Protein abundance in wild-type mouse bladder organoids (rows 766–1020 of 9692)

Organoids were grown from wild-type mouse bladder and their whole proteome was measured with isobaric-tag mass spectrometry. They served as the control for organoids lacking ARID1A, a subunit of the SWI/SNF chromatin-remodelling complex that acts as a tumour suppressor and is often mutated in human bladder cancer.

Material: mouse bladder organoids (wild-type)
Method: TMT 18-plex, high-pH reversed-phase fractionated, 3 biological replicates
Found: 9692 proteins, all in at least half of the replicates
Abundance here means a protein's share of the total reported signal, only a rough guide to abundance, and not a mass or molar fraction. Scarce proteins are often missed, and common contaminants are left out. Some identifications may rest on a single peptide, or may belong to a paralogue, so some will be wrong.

Ncapd2 (Condensin complex subunit 1) [A0A0R4J0H7]: 0.027%; Gnb2 (Guanine nucleotide-binding protein G(I)/G(S)/G(T) subunit beta-2) [E9QKR0]: 0.027%; Sars (Seryl-tRNA synthetase) [Q8C483]: 0.027%; Cul3 (Cullin-3) [Q9JLV5]: 0.027%; Echs1 (Enoyl-CoA hydratase, mitochondrial) [Q8BH95]: 0.027%; Cd44 (CD44 antigen) [A2APM3]: 0.027%; sp[4]: 0.027%; Nmt1 (Glycylpeptide N-tetradecanoyltransferase 1) [O70310]: 0.027%; P4ha1 (Prolyl 4-hydroxylase subunit alpha-1) [Q60715]: 0.027%; Ank3 (Ankyrin-3) [G5E8K5]: 0.027%; Calu (Calumenin) [O35887]: 0.027%; Strap (Serine-threonine kinase receptor-associated protein) [Q9Z1Z2]: 0.027%; S100a16 (Protein S100-A16) [Q9D708]: 0.027%; Esd (S-formylglutathione hydrolase) [H3BKH6]: 0.027%; Dnajc8 (DnaJ homolog subfamily C member 8) [Q6NZB0]: 0.027%.
Ube2i (SUMO-conjugating enzyme UBC9) [G3UYP0]: 0.027%; Cox7a2 (Cytochrome c oxidase subunit 7A2, mitochondrial) [P48771]: 0.027%; Tm9sf2 (Transmembrane 9 superfamily member 2) [P58021]: 0.027%; Mapk1 (Mitogen-activated protein kinase 1) [P63085]: 0.027%; Myef2 (Myelin expression factor 2) [Q8C854]: 0.026%; Acadl (Long-chain specific acyl-CoA dehydrogenase, mitochondrial) [A0A0R4J083]: 0.026%; Sh3gl1 (Endophilin-A2) [Q62419]: 0.026%; Copg1 (Coatomer subunit gamma-1) [Q9QZE5]: 0.026%; Lonp1 (Lon protease homolog, mitochondrial) [Q8CGK3]: 0.026%; Abcf1 (ATP-binding cassette sub-family F member 1) [Q6P542]: 0.026%; Trnt1 (CCA tRNA nucleotidyltransferase 1, mitochondrial) [Q8K1J6]: 0.026%; U2af2 (Splicing factor U2AF 65 kDa subunit) [P26369]: 0.026%; Rad23a (UV excision repair protein RAD23) [Q8CAP3]: 0.026%; Clint1 (Clathrin interactor 1) [Q5SUH7]: 0.026%; Usp15 (Ubiquitin carboxyl-terminal hydrolase 15) [Q8R5H1]: 0.026%.
Pdcl3 (Phosducin-like protein 3) [Q8BVF2]: 0.026%; Emc1 (ER membrane protein complex subunit 1) [Z4YJW0]: 0.026%; Hectd1 (HECT-type E3 ubiquitin transferase) [F8WIE5]: 0.026%; Farsa (Phenylalanine--tRNA ligase alpha subunit) [Q8C0C7]: 0.026%; Sorl1 (Sortilin-related receptor) [O88307]: 0.026%; Atp2b1 (Plasma membrane calcium-transporting ATPase 1) [G5E829]: 0.026%; Cops4 (COP9 signalosome complex subunit 4) [O88544]: 0.026%; Tcea1 (Transcription elongation factor A protein 1) [P10711]: 0.026%; Atxn10 (Ataxin-10) [P28658]: 0.026%; Mcm2 (DNA replication licensing factor MCM2) [P97310]: 0.026%; Afg3l2 (Mitochondrial inner membrane m-AAA protease component AFG3L2) [Q8JZQ2]: 0.026%; Myo6 (Unconventional myosin-6) [V9GX76]: 0.026%; Actr1a (Alpha-centractin) [P61164]: 0.026%; Hmgb2 (High mobility group protein B2) [P30681]: 0.026%; H2ax (Histone H2AX) [P27661]: 0.026%.
Sec61a1 (Protein transport protein Sec61 subunit alpha isoform 1) [P61620]: 0.026%; Srp72 (Signal recognition particle subunit SRP72) [F8VQC1]: 0.026%; Gfm1 (Elongation factor G, mitochondrial) [Q8K0D5]: 0.026%; Acadvl (Very long-chain specific acyl-CoA dehydrogenase, mitochondrial) [P50544]: 0.026%; Ppfia1 (Ppfia1 protein) [B2RXQ2]: 0.026%; Ermp1 (Endoplasmic reticulum metallopeptidase 1) [Q3UVK0]: 0.026%; Elp1 (Elongator complex protein 1) [Q7TT37]: 0.026%; Eif1a (Eukaryotic translation initiation factor 4C) [A0A494BB95]: 0.026%; Dync1i2 (Cytoplasmic dynein 1 intermediate chain 2) [Q3TPJ8]: 0.026%; Fus (RNA-binding protein FUS) [P56959]: 0.026%; Tcof1 (Treacle protein) [O08784]: 0.026%; Api5 (Apoptosis inhibitor 5) [O35841]: 0.026%; Capns1 (Calpain small subunit 1) [O88456]: 0.026%; Eif3d (Eukaryotic translation initiation factor 3 subunit D) [O70194]: 0.025%; Fau (40S ribosomal protein S30) [A0A494BBA8]: 0.025%.
Cc2d1b (Coiled-coil and C2 domain-containing protein 1B) [F6XC25]: 0.025%; Etf1 (Eukaryotic peptide chain release factor subunit 1) [Q8BWY3]: 0.025%; Tmed2 (Transmembrane emp24 domain-containing protein 2) [Q9R0Q3]: 0.025%; Plaa (Phospholipase A-2-activating protein) [P27612]: 0.025%; Pitpna (Phosphatidylinositol transfer protein alpha isoform) [P53810]: 0.025%; Aldh18a1 (Delta-1-pyrroline-5-carboxylate synthase) [Q9Z110]: 0.025%; Usp7 (Ubiquitin carboxyl-terminal hydrolase 7) [F8VPX1]: 0.025%; Arhgap1 (Rho GTPase-activating protein 1) [Q5FWK3]: 0.025%; Park7 (Parkinson disease protein 7 homolog) [Q99LX0]: 0.025%; Rcn2 (Reticulocalbin-2) [Q8BP92]: 0.025%; Dnaja2 (DnaJ homolog subfamily A member 2) [Q9QYJ0]: 0.025%; Idi1 (Isopentenyl-diphosphate Delta-isomerase) [G3XA48]: 0.025%; Ascc3 (Activating signal cointegrator 1 complex subunit 3) [E9PZJ8]: 0.025%; Mtap (S-methyl-5'-thioadenosine phosphorylase) [Q9CQ65]: 0.025%; Polr2a (DNA-directed RNA polymerase subunit) [A0A0R4J0V5]: 0.025%.
Dynll1 (Dynein light chain 1, cytoplasmic) [P63168]: 0.025%; Nup98 (Nuclear pore complex protein Nup98-Nup96) [Q6PFD9]: 0.025%; Ndufs2 (NADH dehydrogenase [ubiquinone] iron-sulfur protein 2, mitochondrial) [Q91WD5]: 0.025%; Ranbp1 (Ran-specific GTPase-activating protein) [P34022]: 0.025%; Fkbp3 (Peptidyl-prolyl cis-trans isomerase FKBP3) [Q62446]: 0.025%; Cul1 (Cullin-1) [Q9WTX6]: 0.025%; Ap1g1 (AP-1 complex subunit gamma-1) [P22892]: 0.025%; Mydgf (Myeloid-derived growth factor) [Q9CPT4]: 0.025%; Edc4 (Enhancer of mRNA-decapping protein 4) [G5E896]: 0.025%; Sart3 (Spliceosome associated factor 3, U4/U6 recycling protein) [Q9JLI8]: 0.025%; Got1 (Aspartate aminotransferase, cytoplasmic) [P05201]: 0.025%; Pla2g4a (Phospholipase A2) [Q9DBX5]: 0.025%; Eif2a (Eukaryotic translation initiation factor 2A) [Q8BJW6]: 0.025%; Ddx6 (Probable ATP-dependent RNA helicase DDX6) [P54823]: 0.025%; Atl3 (Atlastin-3) [Q91YH5]: 0.025%.
Polr2b (DNA-directed RNA polymerase II subunit RPB2) [Q8CFI7]: 0.025%; Casp8 (Caspase-8) [O89110]: 0.025%; Rab14 (Ras-related protein Rab-14) [Q91V41]: 0.025%; Hdac1 (Histone deacetylase 1) [O09106]: 0.025%; Hnrnpul1 (Heterogeneous nuclear ribonucleoprotein U-like protein 1) [Q8VDM6]: 0.025%; Suclg2 (Succinate--CoA ligase [GDP-forming] subunit beta, mitochondrial) [Q9Z2I8]: 0.024%; Scrib (Protein scribble homolog) [Q80U72]: 0.024%; Sgpl1 (Sphingosine-1-phosphate lyase 1) [Q8R0X7]: 0.024%; Kpna2 (Importin subunit alpha-1) [P52293]: 0.024%; Ugt1a6 (UDP-glucuronosyltransferase 1A6) [Q64435]: 0.024%; Mtor (Serine/threonine-protein kinase mTOR) [Q9JLN9]: 0.024%; Dlst (Dihydrolipoyllysine-residue succinyltransferase component of 2-oxoglutarate dehydrogenase complex, mitochondrial) [Q9D2G2]: 0.024%; Actn1 (Alpha-actinin-1) [Q7TPR4]: 0.024%; Cltb (Clathrin light chain B) [Q6IRU5]: 0.024%; Aprt (Adenine phosphoribosyltransferase) [P08030]: 0.024%.
Plin3 (Perilipin-3) [Q9DBG5]: 0.024%; Pmm2 (Phosphomannomutase 2) [Q9Z2M7]: 0.024%; Xrn2 (5'-3' exoribonuclease 2) [Q9DBR1]: 0.024%; Farsb (Phenylalanine--tRNA ligase beta subunit) [Q9WUA2]: 0.024%; Prkcsh (Glucosidase 2 subunit beta) [O08795]: 0.024%; Prpf19 (Pre-mRNA-processing factor 19) [Q99KP6]: 0.024%; Nrdc (Nardilysin) [Q8BHG1]: 0.024%; Drg1 (Developmentally-regulated GTP-binding protein 1) [P32233]: 0.024%; Arfgef1 (Brefeldin A-inhibited guanine nucleotide-exchange protein 1) [G3X9K3]: 0.024%; Lman1 (Protein ERGIC-53) [Q9D0F3]: 0.024%; Tmtc3 (Protein O-mannosyl-transferase TMTC3) [Q8BRH0]: 0.024%; Ankfy1 (Rabankyrin-5) [Q810B6]: 0.024%; Cgn (Cingulin) [P59242]: 0.024%; Usp24 (Ubiquitinyl hydrolase 1) [E9PV45]: 0.024%; Dbi (Acyl-CoA-binding protein) [P31786]: 0.024%.
Palld (Palladin) [Q9ET54]: 0.024%; Ddx17 (RNA helicase) [Q3U741]: 0.024%; Smarca4 (SWI/SNF-related matrix-associated actin-dependent regulator of chromatin subfamily A member 4) [Q3TKT4]: 0.024%; Anxa11 (Annexin A11) [P97384]: 0.024%; Mtrex (Exosome RNA helicase MTR4) [Q9CZU3]: 0.024%; Zfp638 (Zinc finger protein 638) [A0A0N4SV80]: 0.023%; Dek (Protein DEK) [Q7TNV0]: 0.023%; Ddx19a (ATP-dependent RNA helicase DDX19A) [Q61655]: 0.023%; Nhsl3 (NHS-like protein 3) [A2A7S8]: 0.023%; Bdh1 (D-beta-hydroxybutyrate dehydrogenase, mitochondrial) [Q80XN0]: 0.023%; Eif4a3 (Eukaryotic initiation factor 4A-III) [Q91VC3]: 0.023%; Ywhah (14-3-3 protein eta) [P68510]: 0.023%; Mtpn (Myotrophin) [P62774]: 0.023%; Tes (Testin) [Q3ULB1]: 0.023%; Erlin2 (Erlin-2) [Q8BFZ9]: 0.023%.
Skp1 (S-phase kinase-associated protein 1) [Q9WTX5]: 0.023%; Pnp (Purine nucleoside phosphorylase) [P23492]: 0.023%; Ube3a (Ubiquitin-protein ligase E3A) [O08759]: 0.023%; H1-5 (Histone H1.5) [P43276]: 0.023%; Hgs (Hepatocyte growth factor-regulated tyrosine kinase substrate) [Q99LI8]: 0.023%; Tacc2 (Transforming acidic coiled-coil-containing protein 2) [E9Q8T1]: 0.023%; Lrrc47 (Leucine-rich repeat-containing protein 47) [Q505F5]: 0.023%; Sec23a (Protein transport protein SEC23) [E9Q1S3]: 0.023%; Sh3bp1 (SH3 domain-binding protein 1) [P55194]: 0.023%; Ubap2l (Ubiquitin-associated protein 2-like) [Q80X50]: 0.023%; Lrrc59 (Leucine-rich repeat-containing protein 59) [Q922Q8]: 0.023%; Aifm1 (Apoptosis-inducing factor 1, mitochondrial) [B1AU25]: 0.023%; Msh2 (DNA mismatch repair protein Msh2) [P43247]: 0.023%; Rai14 (Ankycorbin) [Q9EP71]: 0.023%; Gcc2 (GRIP and coiled-coil domain-containing protein 2) [Q8CHG3]: 0.023%.
Rbm25 (RNA-binding protein 25) [B2RY56]: 0.023%; Ccar1 (Cell division cycle and apoptosis regulator protein 1) [Q8CH18]: 0.023%; Rab11fip1 (Rab11 family-interacting protein 1) [E9Q8L9]: 0.023%; Aimp1 (Aminoacyl tRNA synthase complex-interacting multifunctional protein 1) [Q3UZG4]: 0.023%; Puf60 (Poly(U)-binding-splicing factor PUF60) [Q3UEB3]: 0.023%; Srpra (Signal recognition particle receptor subunit alpha) [Q9DBG7]: 0.023%; Mtco2 (Cytochrome c oxidase subunit 2) [P00405]: 0.023%; S100a4 (Protein S100-A4) [A0A0G2JGD2]: 0.023%; Ubr5 (E3 ubiquitin-protein ligase UBR5) [A0A2I3BQS6]: 0.023%; Acsl4 (Long-chain-fatty-acid--CoA ligase 4) [Q9QUJ7]: 0.023%; Mcm6 (DNA replication licensing factor MCM6) [P97311]: 0.023%; Cox5a (Cytochrome c oxidase subunit 5A, mitochondrial) [P12787]: 0.023%; Alyref (THO complex subunit 4) [O08583]: 0.023%; Pycr2 (Pyrroline-5-carboxylate reductase 2) [Q922Q4]: 0.023%; Ube4b (Ubiquitin conjugation factor E4 B) [Q9ES00]: 0.023%.
Hnrnpl (Heterogeneous nuclear ribonucleoprotein L) [G5E924]: 0.023%; Fubp3 (Far upstream element (FUSE)-binding protein 3) [A2AJ72]: 0.023%; Gorasp2 (Golgi reassembly-stacking protein 2) [A2ATI9]: 0.023%; Myo9b (Unconventional myosin-IXb) [Q9QY06]: 0.023%; Galnt7 (N-acetylgalactosaminyltransferase 7) [Q80VA0]: 0.023%; Fxr1 (RNA-binding protein FXR1) [Q61584]: 0.023%; Skt (Sickle tail protein) [A2AQ25]: 0.022%; Fryl (FRY-like transcription coactivator) [F8VQ05]: 0.022%; Pdcd10 (Programmed cell death protein 10) [Q8VE70]: 0.022%; Cyb5a (Cytochrome b5) [G5E850]: 0.022%; Eml4 (Echinoderm microtubule-associated protein-like 4) [F8WJ93]: 0.022%; Cdk12 (Cyclin-dependent kinase 12) [Q14AX6]: 0.022%; Lmo7 (LIM domain only 7) [E9PYF4]: 0.022%; Ilk (Scaffold protein ILK) [O55222]: 0.022%; Tsn (Translin) [Q62348]: 0.022%.
Lama3 (Laminin subunit alpha-3) [Q61789]: 0.022%; Fabp4 (Fatty acid-binding protein, adipocyte) [P04117]: 0.022%; Prps1l3 (Ribose-phosphate diphosphokinase) [G3UXL2]: 0.022%; Arpc5 (Actin-related protein 2/3 complex subunit 5) [Q9CPW4]: 0.022%; Arf5 (ADP-ribosylation factor 5) [P84084]: 0.022%; Cul2 (Cullin-2) [Q9D4H8]: 0.022%; Ndufs8 (NADH dehydrogenase [ubiquinone] iron-sulfur protein 8, mitochondrial) [Q8K3J1]: 0.022%; Arhgdib (Rho GDP-dissociation inhibitor 2) [Q61599]: 0.022%; Lasp1 (LIM and SH3 domain protein 1) [Q61792]: 0.022%; Lamp2 (Lysosome-associated membrane glycoprotein 2) [P17047]: 0.022%; Stoml2 (Stomatin-like protein 2, mitochondrial) [Q99JB2]: 0.022%; Rpl27a (Large ribosomal subunit protein uL15) [P14115]: 0.022%; Pum1 (Pumilio homolog 1) [Q80U78]: 0.022%; Rpl36 (Large ribosomal subunit protein eL36) [P47964]: 0.022%; Cops2 (COP9 signalosome complex subunit 2) [P61202]: 0.022%.
Rnh1 (Ribonuclease inhibitor) [A0A1B0GSG5]: 0.022%; Ttll12 (Tubulin--tyrosine ligase-like protein 12) [Q3UDE2]: 0.022%; Pfdn2 (Prefoldin subunit 2) [O70591]: 0.022%; Slc25a12 (Electrogenic aspartate/glutamate antiporter SLC25A12, mitochondrial) [Q8BH59]: 0.022%; Txnl1 (Thioredoxin-like protein 1) [A0A498WGD8]: 0.022%; Isyna1 (Inositol-3-phosphate synthase 1) [Q9JHU9]: 0.022%; Pmpca (Mitochondrial-processing peptidase subunit alpha) [Q9DC61]: 0.022%; Spag9 (C-Jun-amino-terminal kinase-interacting protein 4) [Q58A65]: 0.022%; Rpl10 (60S ribosomal protein L10) [I7HLV2]: 0.022%; Ppp2r2a (Serine/threonine-protein phosphatase 2A 55 kDa regulatory subunit B alpha isoform) [Q6P1F6]: 0.022%; Luzp1 (Leucine zipper protein 1) [Q8R4U7]: 0.022%; Mcm5 (DNA replication licensing factor MCM5) [P49718]: 0.022%; Pak2 (Serine/threonine-protein kinase PAK 2) [Q8CIN4]: 0.022%; Lzic (Protein LZIC) [Q8K3C3]: 0.022%; Nolc1 (Nucleolar and coiled-body phosphoprotein 1) [A0A286YDA2]: 0.022%.
Dis3 (Exosome complex exonuclease RRP44) [Q9CSH3]: 0.022%; Ruvbl1 (RuvB-like 1) [P60122]: 0.022%; Rpl36a (Large ribosomal subunit protein eL42) [P83882]: 0.022%; Usp47 (Ubiquitin carboxyl-terminal hydrolase 47) [A0A1L1SV73]: 0.022%; Map1b (Microtubule-associated protein 1B) [P14873]: 0.022%; Nup133 (Nuclear pore complex protein Nup133) [Q8R0G9]: 0.022%; Vps13c (Intermembrane lipid transfer protein VPS13C) [Q8BX70]: 0.022%; Aldh1a7 (Aldehyde dehydrogenase, cytosolic 1) [O35945]: 0.022%; Ptgfrn (Prostaglandin F2 receptor negative regulator) [Q9WV91]: 0.022%; Abcc4 (ATP-binding cassette sub-family C member 4) [E9Q236]: 0.022%; Hip1r (Huntingtin-interacting protein 1-related protein) [Q9JKY5]: 0.022%; Rrp12 (RRP12-like protein) [Q6P5B0]: 0.022%; Hsd17b4 (Peroxisomal multifunctional enzyme type 2) [P51660]: 0.022%; Otub1 (Ubiquitin thioesterase OTUB1) [Q7TQI3]: 0.022%; Rab6a (Ras-related protein Rab-6A) [P35279]: 0.022%.
Snx6 (Sorting nexin-6) [Q6P8X1]: 0.021%; Me1 (NADP-dependent malic enzyme) [P06801]: 0.021%; Magohb (Protein mago nashi homolog 2) [Q9CQL1]: 0.021%; Cep170b (Centrosomal protein of 170 kDa protein B) [Q80U49]: 0.021%; Cdc42 (Cell division control protein 42 homolog) [P60766]: 0.021%; Kif15 (Kinesin-like protein KIF15) [Q6P9L6]: 0.021%; Baiap2l1 (BAR/IMD domain-containing adapter protein 2-like 1) [Q9DBJ3]: 0.021%; Abcc1 (Multidrug resistance-associated protein 1) [O35379]: 0.021%; Skic3 (Superkiller complex protein 3) [F8VPK0]: 0.021%; Ube2d2 (Ubiquitin-conjugating enzyme E2 D2) [P62838]: 0.021%; Cmpk1 (UMP-CMP kinase) [Q9DBP5]: 0.021%; Dnaja1 (DnaJ homolog subfamily A member 1) [P63037]: 0.021%; Pcyox1 (Prenylcysteine oxidase 1) [Q9CQF9]: 0.021%; Sh3bgrl3 (SH3 domain-binding glutamic acid-rich-like protein 3) [Q91VW3]: 0.021%; Rpl22 (Large ribosomal subunit protein eL22) [P67984]: 0.021%.
Acot9 (Acyl-coenzyme A thioesterase 9, mitochondrial) [Q9R0X4]: 0.021%; Pfas (Phosphoribosylformylglycinamidine synthase) [Q5SUR0]: 0.021%; Psmb3 (Proteasome subunit beta type-3) [Q9R1P1]: 0.021%; Ppfibp1 (Liprin-beta-1) [Q8C8U0]: 0.021%; Letm1 (Mitochondrial proton/calcium exchanger protein) [Q9Z2I0]: 0.021%; Map2k1 (Dual specificity mitogen-activated protein kinase kinase 1) [P31938]: 0.021%; Igf2bp2 (Insulin-like growth factor 2 mRNA-binding protein 2) [Q5SF07]: 0.021%; Ahctf1 (Protein ELYS) [Q8CJF7]: 0.021%; Nup155 (Nuclear pore complex protein Nup155) [Q99P88]: 0.021%; Usp4 (Ubiquitin carboxyl-terminal hydrolase) [A0A0A6YW28]: 0.021%; Parva (Alpha-parvin) [Q9EPC1]: 0.021%; Ptpn23 (Tyrosine-protein phosphatase non-receptor type 23) [Q6PB44]: 0.021%; Eif4g3 (Eukaryotic translation initiation factor 4 gamma 3) [A0A0N4SVL0]: 0.021%; Bclaf1 (Bcl-2-associated transcription factor 1) [Q8K019]: 0.021%; Tfrc (Transferrin receptor protein 1) [Q62351]: 0.021%.